# DNA repair protein RadA (radA) in Bordetella pertussis

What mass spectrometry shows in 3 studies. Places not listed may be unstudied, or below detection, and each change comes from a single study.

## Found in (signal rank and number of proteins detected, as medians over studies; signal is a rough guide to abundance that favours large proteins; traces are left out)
- cultured cells  #1500 of 2300 (1 study)

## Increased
- iron-depleted vs iron-replete medium, wild type [Bordetella pertussis Tohama I cultured in Steiner-Scholte medium]: quantified only in WT iron-depleted (n=4)
- iron-depleted vs iron-replete medium, hfq mutant [Bordetella pertussis Tohama I cultured in Steiner-Scholte medium]: quantified only in hfq mutant iron-depleted (n=4)

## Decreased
- JN1 rplN 5'-UTR mutant vs wild type [Bordetella pertussis Tohama I bacterial cells grown in Stainer-Scholte medium]: 1.6x (n=3)